## Pseudomonas aeruginosa PA2117, ATPase [Q9I1Z8]

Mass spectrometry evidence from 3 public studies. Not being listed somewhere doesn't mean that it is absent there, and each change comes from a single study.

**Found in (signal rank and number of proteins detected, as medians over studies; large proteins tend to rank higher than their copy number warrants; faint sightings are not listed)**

  cultured cells (Pseudomonas aeruginosa with Pseudomonas phage WCHPA-P1) [no. 1700 of 3400 (1 study)]
  cultured cells [no. 2600 of 4000 (2 studies)]

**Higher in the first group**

  10 µM D3 vs DMSO [Pseudomonas aeruginosa PAO1 cells]: 1.7× (n=4)